== FAD dependent oxidoreductase domain-containing protein (CHLRE_06g310950v5) in Chlamydomonas reinhardtii ==

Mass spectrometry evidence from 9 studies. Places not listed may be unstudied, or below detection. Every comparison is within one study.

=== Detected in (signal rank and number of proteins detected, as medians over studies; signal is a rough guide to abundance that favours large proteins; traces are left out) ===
* cultured cells: #1900 of 3200 (8 studies, middle half 1200 to 2200)

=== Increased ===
* Chlamydomonas reinhardtii CC-4349 cells grown photoautotrophically; very low CO2 (24 h) vs high CO2, in wild type: 19× (n=6)
* Chlamydomonas reinhardtii CC-4349 cells grown photoautotrophically; very low CO2 (24 h) vs high CO2, in CP12 deletion mutant: 11× (n=6)